**Gallus gallus XP_040512782.1 (fructose-bisphosphate aldolase A)**

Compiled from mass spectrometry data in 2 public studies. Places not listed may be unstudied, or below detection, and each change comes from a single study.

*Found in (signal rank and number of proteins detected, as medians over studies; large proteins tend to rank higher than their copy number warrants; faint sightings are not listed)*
* DF-1 cells; no. 150 of 2800 (1 study)
* DF-1 cells (Gallus gallus with Infectious bursal disease virus); no. 160 of 2900 (1 study)
* upper beak epithelium; no. 360 of 1500 (1 study)
* egg tooth; no. 440 of 1400 (1 study)